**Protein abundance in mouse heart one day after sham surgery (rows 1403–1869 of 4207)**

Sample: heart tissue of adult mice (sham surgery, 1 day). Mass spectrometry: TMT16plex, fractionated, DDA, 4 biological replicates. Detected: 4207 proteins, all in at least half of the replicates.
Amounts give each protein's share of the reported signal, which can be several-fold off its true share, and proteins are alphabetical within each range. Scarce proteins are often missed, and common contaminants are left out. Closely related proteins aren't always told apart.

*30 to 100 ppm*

| gene | name |
| --- | --- |
| Aars2 | Alanine--tRNA ligase, mitochondrial |
| Aarsd1 | Alanyl-tRNA editing protein Aarsd1 |
| Abcb7 | Iron-sulfur clusters transporter ABCB7, mitochondrial |
| Abcd3 | ATP-binding cassette sub-family D member 3 |
| Abhd11 | sn-1-specific diacylglycerol lipase ABHD11 |
| Acot1 | Acyl-coenzyme A thioesterase 1 |
| Acp1 | Low molecular weight phosphotyrosine protein phosphatase |
| Acy1 | Aminoacylase-1 |
| Acy3 | N-acyl-aromatic-L-amino acid amidohydrolase (carboxylate-forming) |
| Adck1 | AarF domain-containing protein kinase 1 |
| Aimp2 | Aminoacyl tRNA synthase complex-interacting multifunctional protein 2 |
| Akap6 | A kinase (PRKA) anchor protein 6 |
| Alad | Delta-aminolevulinic acid dehydratase |
| Aldh1l2 | Mitochondrial 10-formyltetrahydrofolate dehydrogenase |
| Aldh7a1 | Alpha-aminoadipic semialdehyde dehydrogenase |
| Aldh9a1 | 4-trimethylaminobutyraldehyde dehydrogenase |
| Aoc3 | Amine oxidase [copper-containing] 3 |
| Apex1 | DNA repair nuclease/redox regulator APEX1 |
| Apob | Apolipoprotein B-100 |
| Appl1 | DCC-interacting protein 13-alpha |
| Arfgap2 | ADP-ribosylation factor GTPase-activating protein 2 |
| Arpc5 | Actin-related protein 2/3 complex subunit 5 |
| As3mt | Arsenite methyltransferase |
| Atp6v1a | V-type proton ATPase catalytic subunit A |
| Atxn2 | Ataxin-2 |
| Bag5 | BAG family molecular chaperone regulator 5 |
| Bag6 | Large proline-rich protein BAG6 |
| Bcap29 | B-cell receptor-associated protein 29 |
| Bpnt1 | 3'(2'),5'-bisphosphate nucleotidase 1 |
| C5 | Complement C5 |
| C8a | Complement component C8 alpha chain |
| C9 | Complement component C9 |
| Cacnb2 | Voltage-dependent L-type calcium channel subunit beta-2 |
| Capg | Macrophage-capping protein |
| Capn1 | Calpain-1 catalytic subunit |
| Caprin1 | Caprin-1 |
| Capza1 | F-actin-capping protein subunit alpha-1 |
| Cars2 | Probable cysteine--tRNA ligase, mitochondrial |
| Cbr2 | Carbonyl reductase [NADPH] 2 |
| Ccdc51 | Mitochondrial potassium channel |
| Cd151 | CD151 antigen |
| Cd59a | CD59A glycoprotein |
| Cdh5 | Cadherin-5 |
| Celf1 | CUGBP Elav-like family member 1 |
| Cenpv | Centromere protein V |
| Chchd1 | Small ribosomal subunit protein mS37 |
| Chchd7 | Coiled-coil-helix-coiled-coil-helix domain-containing protein 7 |
| Chmp1a | Charged multivesicular body protein 1a |
| Chmp2b | Charged multivesicular body protein 2b |
| Chmp3 | Charged multivesicular body protein 3 |
| Chmp5 | Charged multivesicular body protein 5 |
| Ciapin1 | Anamorsin |
| Ckap5 | Cytoskeleton-associated protein 5 |
| Clasp2 | CLIP-associating protein 2 |
| Clic1 | Chloride intracellular channel protein 1 |
| Cmbl | Carboxymethylenebutenolidase homolog |
| Cmpk2 | UMP-CMP kinase 2, mitochondrial |
| Cndp2 | Cytosolic non-specific dipeptidase |
| Cnn1 | Calponin-1 |
| Col4a1 | Collagen alpha-1(IV) chain |
| Cops3 | COP9 signalosome complex subunit 3 |
| Cpne1 | Copine-1 |
| Cpt1a | Carnitine O-palmitoyltransferase 1, liver isoform |
| Cse1l | Exportin-2 |
| Csrp2 | Cysteine and glycine-rich protein 2 |
| Cul5 | Cullin-5 |
| Cyrib | CYFIP-related Rac1 interactor B |
| Ddah2 | Putative hydrolase DDAH2 |
| Ddx19a | ATP-dependent RNA helicase DDX19A |
| Dhdh | Trans-1,2-dihydrobenzene-1,2-diol dehydrogenase |
| Dhrs11 | Dehydrogenase/reductase SDR family member 11 |
| Dhx9 | ATP-dependent RNA helicase A |
| Diablo | Diablo IAP-binding mitochondrial protein |
| Dlg1 | Disks large homolog 1 |
| Dnajb11 | DnaJ homolog subfamily B member 11 |
| Dnajb6 | DnaJ homolog subfamily B member 6 |
| Dnase1 | Deoxyribonuclease-1 |
| Dync1li2 | Cytoplasmic dynein 1 light intermediate chain 2 |
| E0CYV9 | Uncharacterized protein C4orf54 homolog |
| Ears2 | Nondiscriminating glutamyl-tRNA synthetase EARS2, mitochondrial |
| Echdc2 | Enoyl-CoA hydratase domain-containing protein 2, mitochondrial |
| Eea1 | Early endosome antigen 1 |
| Efhd2 | EF-hand domain-containing protein D2 |
| Elavl1 | ELAV-like protein 1 |
| Emc8 | ER membrane protein complex subunit 8 |
| Entpd1 | Ectonucleoside triphosphate diphosphohydrolase 1 |
| Erp29 | Endoplasmic reticulum resident protein 29 |
| Esam | Endothelial cell-selective adhesion molecule |
| Ewsr1 | RNA-binding protein EWS |
| Faf1 | FAS-associated factor 1 |
| Farsa | Phenylalanine--tRNA ligase alpha subunit |
| Filip1 | Filamin-A-interacting protein 1 |
| Fkbp2 | Peptidyl-prolyl cis-trans isomerase FKBP2 |
| Fmo1 | Flavin-containing monooxygenase 1 |
| Fus | RNA-binding protein FUS |
| Gatb | Glutamyl-tRNA(Gln) amidotransferase subunit B, mitochondrial |
| Gbp6 | Guanylate-binding protein 6 |
| Ghitm | Growth hormone-inducible transmembrane protein |
| Golgb1 | Golgi autoantigen, golgin subfamily b, macrogolgin 1 |
| Grb2 | Growth factor receptor-bound protein 2 |
| Gsr | Glutathione reductase, mitochondrial |
| Gtf2i | General transcription factor II-I |
| Guk1 | Guanylate kinase |
| H2bc3 | Histone H2B type 1-B |
| Hccs | Holocytochrome c-type synthase |
| Hdgfl3 | Hepatoma-derived growth factor-related protein 3 |
| Hhatl | Protein-cysteine N-palmitoyltransferase HHAT-like protein |
| Hint3 | Adenosine 5'-monophosphoramidase HINT3 |
| Hmgb2 | High mobility group protein B2 |
| Hmgn1 | Non-histone chromosomal protein HMG-14 |
| Hmox2 | Heme oxygenase 2 |
| Hnmt | Histamine N-methyltransferase |
| Hnrnpa0 | Heterogeneous nuclear ribonucleoprotein A0 |
| Hnrnpr | Heterogeneous nuclear ribonucleoprotein R |
| Hnrnpul1 | Heterogeneous nuclear ribonucleoprotein U-like protein 1 |
| Hook3 | Protein Hook homolog 3 |
| Hrg | Histidine-rich glycoprotein |
| Htatip2 | Protein HTATIP2 |
| Iars1 | Isoleucine--tRNA ligase, cytoplasmic |
| Igfbp7 | Insulin-like growth factor-binding protein 7 |
| Impa1 | Inositol monophosphatase 1 |
| Impdh2 | Inosine-5'-monophosphate dehydrogenase 2 |
| Inppl1 | Phosphatidylinositol 3,4,5-trisphosphate 5-phosphatase 2 |
| Irgm1 | Immunity-related GTPase family M protein 1 |
| Ivns1abp | Influenza virus NS1A-binding protein homolog |
| Jpt1 | Jupiter microtubule associated homolog 1 |
| Klc1 | Kinesin light chain 1 |
| Lars1 | Leucine--tRNA ligase, cytoplasmic |
| Lin7c | Protein lin-7 homolog C |
| Lsm12 | Protein LSM12 |
| Lsmem2 | Leucine-rich single-pass membrane protein 2 |
| Macroh2a1 | Core histone macro-H2A.1 |
| Maip1 | m-AAA protease-interacting protein 1, mitochondrial |
| Map2k4 | Dual specificity mitogen-activated protein kinase kinase 4 |
| Map4k4 | Mitogen-activated protein kinase kinase kinase kinase 4 |
| Mapkapk2 | MAP kinase-activated protein kinase 2 |
| Mapre2 | Microtubule-associated protein RP/EB family member 2 |
| Mars1 | Methionine--tRNA ligase, cytoplasmic |
| Mat2a | S-adenosylmethionine synthase isoform type-2 |
| Matr3 | Matrin-3 |
| Mavs | Mitochondrial antiviral-signaling protein |
| Memo1 | Protein MEMO1 |
| Metap1 | Methionine aminopeptidase 1 |
| Mfge8 | Lactadherin |
| Mia3 | Transport and Golgi organization protein 1 homolog |
| Mmgt1 | ER membrane protein complex subunit 5 |
| Mrc1 | Macrophage mannose receptor 1 |
| Mrpl14 | Large ribosomal subunit protein uL14m |
| Mrpl24 | Large ribosomal subunit protein uL24m |
| Mrpl3 | Large ribosomal subunit protein uL3m |
| Mrpl30 | Large ribosomal subunit protein uL30m |
| Mrpl38 | Large ribosomal subunit protein mL38 |
| Mrpl44 | Large ribosomal subunit protein mL44 |
| Mrpl46 | Large ribosomal subunit protein mL46 |
| Mrps22 | Small ribosomal subunit protein mS22 |
| Mrps23 | Small ribosomal subunit protein mS23 |
| Mrps34 | Small ribosomal subunit protein mS34 |
| Mrps35 | Small ribosomal subunit protein mS35 |
| Msra | Mitochondrial peptide methionine sulfoxide reductase |
| Mtap | S-methyl-5'-thioadenosine phosphorylase |
| Mtm1 | Myotubularin |
| Nap1l1 | Nucleosome assembly protein 1-like 1 |
| Nap1l4 | Nucleosome assembly protein 1-like 4 |
| Napg | Gamma-soluble NSF attachment protein |
| Nars1 | Asparagine--tRNA ligase, cytoplasmic |
| Ndufaf4 | NADH dehydrogenase [ubiquinone] 1 alpha subcomplex assembly factor 4 |
| Ndufaf7 | Protein arginine methyltransferase NDUFAF7, mitochondrial |
| Ndufv3 | NADH dehydrogenase [ubiquinone] flavoprotein 3, mitochondrial |
| Neb | Nebulin |
| Nhlrc2 | NHL repeat-containing protein 2 |
| Nif3l1 | NIF3-like protein 1 |
| Nme1 | Nucleoside diphosphate kinase A |
| Nmnat3 | Nicotinamide/nicotinic acid mononucleotide adenylyltransferase 3 |
| Nmt1 | Glycylpeptide N-tetradecanoyltransferase 1 |
| Nomo1 | BOS complex subunit NOMO1 |
| Nono | Non-POU domain-containing octamer-binding protein |
| Nova2 | RNA-binding protein Nova-2 |
| Nploc4 | Nuclear protein localization protein 4 homolog |
| Nrp1 | Neuropilin-1 |
| Nsf | Vesicle-fusing ATPase |
| Nt5c3a | Cytosolic 5'-nucleotidase 3A |
| Nt5dc3 | 5'-nucleotidase domain-containing protein 3 |
| Nubpl | Iron-sulfur cluster transfer protein NUBPL |
| Nudc | Nuclear migration protein nudC |
| Nudt9 | ADP-ribose pyrophosphatase, mitochondrial |
| Nup85 | Nuclear pore complex protein Nup85 |
| Nup93 | Nuclear pore complex protein Nup93 |
| Nup98 | Nuclear pore complex protein Nup98-Nup96 |
| Orm1 | Alpha-1-acid glycoprotein 1 |
| Ostf1 | Osteoclast-stimulating factor 1 |
| Otud4 | OTU domain-containing protein 4 |
| Oxa1l | Mitochondrial inner membrane protein OXA1L |
| P4ha1 | Prolyl 4-hydroxylase subunit alpha-1 |
| Pafah1b1 | Platelet-activating factor acetylhydrolase IB subunit beta |
| Parvb | Beta-parvin |
| Pcbp2 | Poly(rC)-binding protein 2 |
| Pcp4l1 | Purkinje cell protein 4-like protein 1 |
| Pdlim3 | PDZ and LIM domain protein 3 |
| Pdxk | Pyridoxal kinase |
| Pfdn6 | Prefoldin subunit 6 |
| Pgm3 | Phosphoacetylglucosamine mutase |
| Pi4ka | Phosphatidylinositol 4-kinase alpha |
| Pithd1 | PITH domain-containing protein 1 |
| Plin2 | Perilipin-2 |
| Pm20d2 | Xaa-Arg dipeptidase |
| Pnp | Purine nucleoside phosphorylase |
| Pnpla8 | Calcium-independent phospholipase A2-gamma |
| Postn | Periostin |
| Ppid | Peptidyl-prolyl cis-trans isomerase D |
| Ppm1k | Protein phosphatase Mn(2+)-dependent 1K |
| Ppp1r12c | Protein phosphatase 1 regulatory subunit 12C |
| Ppp2r2a | Serine/threonine-protein phosphatase 2A 55 kDa regulatory subunit B alpha isoform |
| Prkcsh | Glucosidase 2 subunit beta |
| Prodh | Proline dehydrogenase 1, mitochondrial |
| Prpf19 | Pre-mRNA-processing factor 19 |
| Prune2 | Protein prune homolog 2 |
| Psmb4 | Proteasome subunit beta type-4 |
| Psmb7 | Proteasome subunit beta type-7 |
| Psmd9 | 26S proteasome non-ATPase regulatory subunit 9 |
| Ptms | Parathymosin |
| Pxn | Paxillin |
| Rab11fip5 | Rab11 family-interacting protein 5 |
| Rab6a | Ras-related protein Rab-6A |
| Rab8a | Ras-related protein Rab-8A |
| Rad23a | UV excision repair protein RAD23 homolog A |
| Ranbp1 | Ran-specific GTPase-activating protein |
| Raph1 | Ras association (RalGDS/AF-6) and pleckstrin homology domains 1 |
| Rasip1 | Ras-interacting protein 1 |
| Rheb | GTP-binding protein Rheb |
| Rhob | Rho-related GTP-binding protein RhoB |
| Rhoc | Rho-related GTP-binding protein RhoC |
| Rhot1 | Mitochondrial Rho GTPase 1 |
| Rnpep | Aminopeptidase B |
| Rpl26 | Large ribosomal subunit protein uL24 |
| Rpl31 | Large ribosomal subunit protein eL31 |
| Rpl36a | Large ribosomal subunit protein eL42 |
| Rplp0 | Large ribosomal subunit protein uL10 |
| Rps25 | Small ribosomal subunit protein eS25 |
| Rps6ka3 | Ribosomal protein S6 kinase alpha-3 |
| Rrad | GTP-binding protein RAD |
| Rras | Ras-related protein R-Ras |
| Rtn2 | Reticulon-2 |
| Rufy1 | RUN and FYVE domain-containing protein 1 |
| S100a1 | Protein S100-A1 |
| Safb | Scaffold attachment factor B1 |
| Scn5a | Sodium channel protein type 5 subunit alpha |
| Sco2 | Protein SCO2 homolog, mitochondrial |
| Sec13 | Protein SEC13 homolog |
| Set | Protein SET |
| Sf3a1 | Splicing factor 3A subunit 1 |
| Sf3b1 | Splicing factor 3B subunit 1 |
| Sf3b2 | Splicing factor 3B subunit 2 |
| Sgcg | Gamma-sarcoglycan |
| Slain2 | SLAIN motif-containing protein 2 |
| Slc2a4 | Solute carrier family 2, facilitated glucose transporter member 4 |
| Smtn | Smoothelin |
| Snca | Alpha-synuclein |
| Snrpb | Small nuclear ribonucleoprotein-associated protein B |
| Snrpd2 | Small nuclear ribonucleoprotein Sm D2 |
| Snx6 | Sorting nexin-6 |
| Sp110 | Sp110 nuclear body protein |
| Srprb | Signal recognition particle receptor subunit beta |
| Srsf1 | Serine/arginine-rich splicing factor 1 |
| Ssb | Lupus La protein homolog |
| Stk39 | STE20/SPS1-related proline-alanine-rich protein kinase |
| Strn3 | Striatin-3 |
| Sugt1 | Protein SGT1 homolog |
| Syne1 | Nesprin-1 |
| Synj2bp | Synaptojanin-2-binding protein |
| Tamm41 | Phosphatidate cytidylyltransferase, mitochondrial |
| Tax1bp1 | Tax1-binding protein 1 homolog |
| Tcea1 | Transcription elongation factor A protein 1 |
| Thbs1 | Thrombospondin-1 |
| Timm17b | Mitochondrial import inner membrane translocase subunit Tim17-B |
| Timm29 | Mitochondrial import inner membrane translocase subunit Tim29 |
| Timm9 | Mitochondrial import inner membrane translocase subunit Tim9 |
| Tmed4 | Transmembrane emp24 domain-containing protein 4 |
| Tmem143 | Transmembrane protein 143 |
| Tmpo | Lamina-associated polypeptide 2, isoforms alpha/zeta |
| Tor1aip1 | Torsin-1A-interacting protein 1 |
| Tpp2 | Tripeptidyl-peptidase 2 |
| Trim54 | Tripartite motif-containing protein 54 |
| Tst | Thiosulfate sulfurtransferase |
| Twf2 | Twinfilin-2 |
| Ubap2l | Ubiquitin-associated protein 2-like |
| Ube2k | Ubiquitin-conjugating enzyme E2 K |
| Ube2v1 | Ubiquitin-conjugating enzyme E2 variant 1 |
| Ubl4a | Ubiquitin-like protein 4A |
| Uggt1 | UDP-glucose:glycoprotein glucosyltransferase 1 |
| Uso1 | General vesicular transport factor p115 |
| Usp9x | Ubiquitin carboxyl-terminal hydrolase 9X |
| Vars2 | Valine--tRNA ligase, mitochondrial |
| Vbp1 | Prefoldin subunit 3 |
| Vldlr | Very low-density lipoprotein receptor |
| Vps29 | Vacuolar protein sorting-associated protein 29 |
| Vps4b | Vacuolar protein sorting-associated protein 4B |
| Vwa5a | von Willebrand factor A domain-containing protein 5A |
| Vwf | von Willebrand factor |
| Wars1 | Tryptophan--tRNA ligase, cytoplasmic |
| Wasf2 | Actin-binding protein WASF2 |
| Xpo1 | Exportin-1 |
| Yars1 | Tyrosine--tRNA ligase, cytoplasmic |

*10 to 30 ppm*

| symbol | description |
| --- | --- |
| Aamdc | Mth938 domain-containing protein |
| Abcf2 | ATP-binding cassette sub-family F member 2 |
| Abhd16a | Phosphatidylserine lipase ABHD16A |
| Acin1 | Apoptotic chromatin condensation inducer in the nucleus |
| Add3 | Gamma-adducin |
| Adprh | ADP-ribosylhydrolase ARH1 |
| Afg3l1 | Mitochondrial inner membrane m-AAA protease component AFG3L1 |
| Aldoart2 | Fructose-bisphosphate aldolase |
| Ampd3 | AMP deaminase 3 |
| Ap2a2 | AP-2 complex subunit alpha-2 |
| Ap2s1 | AP-2 complex subunit sigma |
| Apobec2 | C->U-editing enzyme APOBEC-2 |
| Arhgap1 | Rho GTPase-activating protein 1 |
| Arhgdib | Rho GDP-dissociation inhibitor 2 |
| Arl6ip6 | ADP-ribosylation factor-like protein 6-interacting protein 6 |
| Arpc5l | Actin-related protein 2/3 complex subunit 5-like protein |
| Arvcf | Splicing regulator ARVCF |
| Ate1 | Arginyl-tRNA--protein transferase 1 |
| Atp6v1c1 | V-type proton ATPase subunit C 1 |
| Atpaf2 | ATP synthase mitochondrial F1 complex assembly factor 2 |
| Atxn2l | Ataxin-2-like protein |
| Bgn | Biglycan |
| C1qbp | Complement component 1 Q subcomponent-binding protein, mitochondrial |
| C8b | Complement component C8 beta chain |
| Cbx3 | Chromobox protein homolog 3 |
| Ccdc127 | Coiled-coil domain-containing protein 127 |
| Cd34 | Hematopoietic progenitor cell antigen CD34 |
| Cd81 | CD81 antigen |
| Cdc37l1 | Hsp90 co-chaperone Cdc37-like 1 |
| Cdc42bpb | Serine/threonine-protein kinase MRCK beta |
| CEFIP | Cardiac-enriched FHL2-interacting protein |
| Cfap44 | Cilia- and flagella-associated protein 44 |
| Chmp4b | Charged multivesicular body protein 4b |
| Clip2 | CAP-Gly domain-containing linker protein 2 |
| Cmas | N-acylneuraminate cytidylyltransferase |
| Cmc2 | COX assembly mitochondrial protein 2 homolog |
| Col2a1 | Collagen alpha-1(II) chain |
| Cotl1 | Coactosin-like protein |
| Creld1 | Protein disulfide isomerase Creld1 |
| Ctsb | Cathepsin B |
| Cyth3 | Cytohesin-3 |
| Dbnl | Drebrin-like protein |
| Denr | Density-regulated protein |
| Dnajb4 | DnaJ homolog subfamily B member 4 |
| Drg1 | Developmentally-regulated GTP-binding protein 1 |
| Eftud2 | 116 kDa U5 small nuclear ribonucleoprotein component |
| Ehhadh | Peroxisomal bifunctional enzyme |
| Eif2a | Eukaryotic translation initiation factor 2A |
| Eif3e | Eukaryotic translation initiation factor 3 subunit E |
| Emd | Emerin |
| Etfrf1 | Electron transfer flavoprotein regulatory factor 1 |
| Fam98a | Protein FAM98A |
| Fbl | rRNA 2'-O-methyltransferase fibrillarin |
| Fbln1 | Fibulin-1 |
| Fsd2 | Fibronectin type III and SPRY domain-containing protein 2 |
| G6pdx | Glucose-6-phosphate 1-dehydrogenase X |
| Gclc | Glutamate--cysteine ligase catalytic subunit |
| Gclm | Glutamate--cysteine ligase regulatory subunit |
| Gpcpd1 | Glycerophosphocholine phosphodiesterase GPCPD1 |
| Gphn | Gephyrin |
| Gps1 | COP9 signalosome complex subunit 1 |
| Gstm7 | Glutathione S-transferase Mu 7 |
| H1-0 | Histone H1.0 |
| Hip1 | Huntingtin-interacting protein 1 |
| Hmbs | Porphobilinogen deaminase |
| Hspbp1 | Hsp70-binding protein 1 |
| Iba57 | Iron-sulfur cluster assembly factor IBA57, mitochondrial |
| Ifi47 | GTP-binding protein |
| Iigp1 | Interferon-inducible GTPase 1 |
| Inpp5a | Inositol polyphosphate-5-phosphatase A |
| Isca1 | Iron-sulfur cluster assembly 1 homolog, mitochondrial |
| Itga1 | Integrin alpha-1 |
| Itsn1 | Intersectin-1 |
| Kif13a | Kinesin-like protein KIF13A |
| Klc4 | Kinesin light chain 4 |
| Lamp1 | Lysosome-associated membrane glycoprotein 1 |
| Lima1 | LIM domain and actin-binding protein 1 |
| Lims1 | LIM and senescent cell antigen-like-containing domain protein 1 |
| Lnpk | Endoplasmic reticulum junction formation protein lunapark |
| Lrg1 | Leucine-rich HEV glycoprotein |
| Lrp1 | Prolow-density lipoprotein receptor-related protein 1 |
| Lrrc47 | Leucine-rich repeat-containing protein 47 |
| Mapk14 | Mitogen-activated protein kinase 14 |
| Mlf1 | Myeloid leukemia factor 1 |
| Mrpl22 | Large ribosomal subunit protein uL22m |
| Mrps16 | Small ribosomal subunit protein bS16m |
| Mrps26 | Small ribosomal subunit protein mS26 |
| Mrps5 | Small ribosomal subunit protein uS5m |
| Mt1 | Metallothionein-1 |
| Mtnd5 | NADH-ubiquinone oxidoreductase chain 5 |
| Mtpn | Myotrophin |
| Napa | Alpha-soluble NSF attachment protein |
| Ncln | BOS complex subunit NCLN |
| Ndufb2 | NADH dehydrogenase [ubiquinone] 1 beta subcomplex subunit 2, mitochondrial |
| Nol3 | Nucleolar protein 3 |
| Nudt2 | Bis(5'-nucleosyl)-tetraphosphatase [asymmetrical] |
| Nudt3 | Diphosphoinositol polyphosphate phosphohydrolase 1 |
| Nudt7 | Peroxisomal coenzyme A diphosphatase NUDT7 |
| Opa3 | Optic atrophy 3 protein homolog |
| Pals2 | Protein PALS2 |
| Pcm1 | Pericentriolar material 1 protein |
| Pgam5 | Serine/threonine-protein phosphatase PGAM5, mitochondrial |
| Phkb | Phosphorylase b kinase regulatory subunit beta |
| Picalm | Phosphatidylinositol-binding clathrin assembly protein |
| Ppil1 | Peptidyl-prolyl cis-trans isomerase-like 1 |
| Ppip5k2 | Inositol hexakisphosphate and diphosphoinositol-pentakisphosphate kinase 2 |
| Ppme1 | Protein phosphatase methylesterase 1 |
| Ppp1r13l | RelA-associated inhibitor |
| Prep | Prolyl endopeptidase |
| Prpf8 | Pre-mRNA-processing-splicing factor 8 |
| Psmd5 | 26S proteasome non-ATPase regulatory subunit 5 |
| Ptma | Prothymosin alpha |
| Rab2a | Ras-related protein Rab-2A |
| Rbms1 | RNA-binding motif, single-stranded-interacting protein 1 |
| Rhog | Rho-related GTP-binding protein RhoG |
| Rpl18 | Large ribosomal subunit protein eL18 |
| Rpn2 | Dolichyl-diphosphooligosaccharide--protein glycosyltransferase subunit 2 |
| Rps23 | Small ribosomal subunit protein uS12 |
| Rps6 | Small ribosomal subunit protein eS6 |
| Ruvbl2 | RuvB-like 2 |
| Sbds | Ribosome maturation protein SBDS |
| Scarb2 | Lysosome membrane protein 2 |
| Sec23a | Protein transport protein Sec23A |
| Sec61b | Protein transport protein Sec61 subunit beta |
| Septin11 | Septin-11 |
| Serpinb9 | Leukocyte elastase inhibitor |
| Slc44a2 | Choline transporter-like protein 2 |
| Snap23 | Synaptosomal-associated protein 23 |
| Snu13 | NHP2-like protein 1 |
| Snx5 | Sorting nexin-5 |
| Sra1 | Steroid receptor RNA activator 1 |
| Srsf6 | Serine/arginine-rich splicing factor 6 |
| Stau1 | Double-stranded RNA-binding protein Staufen homolog 1 |
| Stk38l | Serine/threonine-protein kinase 38-like |
| Stmn1 | Stathmin |
| Stx8 | Syntaxin-8 |
| Styxl2 | Serine/threonine/tyrosine-interacting-like protein 2 |
| Suox | Sulfite oxidase, mitochondrial |
| Tars3 | Threonine--tRNA ligase 2, cytoplasmic |
| Tax1bp3 | Tax1-binding protein 3 |
| Tfg | TFG protein |
| Tha1 | L-threonine aldolase |
| Tigar | Fructose-2,6-bisphosphatase TIGAR |
| Timm21 | Mitochondrial import inner membrane translocase subunit Tim21 |
| Timmdc1 | Complex I assembly factor TIMMDC1, mitochondrial |
| Tmem11 | Transmembrane protein 11, mitochondrial |
| Tmem177 | Transmembrane protein 177 |
| Tmem38a | Trimeric intracellular cation channel type A |
| Tmsb4x | Thymosin beta-4 |
| Tmx2 | Thioredoxin-related transmembrane protein 2 |
| Tnni3k | Serine/threonine-protein kinase TNNI3K |
| Tom1l2 | TOM1-like protein 2 |
| Tpd52l2 | Tumor protein D54 |
| Tppp3 | Tubulin polymerization-promoting protein family member 3 |
| Uba2 | SUMO-activating enzyme subunit 2 |
| Ube3a | Ubiquitin-protein ligase E3A |
| Ubxn1 | UBX domain-containing protein 1 |
| Ubxn6 | UBX domain-containing protein 6 |
| Usp4 | Ubiquitin carboxyl-terminal hydrolase 4 |
| Usp7 | Ubiquitin carboxyl-terminal hydrolase 7 |
| Vps26a | Vacuolar protein sorting-associated protein 26A |
| Wdr37 | WD repeat-containing protein 37 |
| Wfs1 | Wolframin |
| Wnk1 | Serine/threonine-protein kinase WNK1 |
| Yars2 | Tyrosine--tRNA ligase, mitochondrial |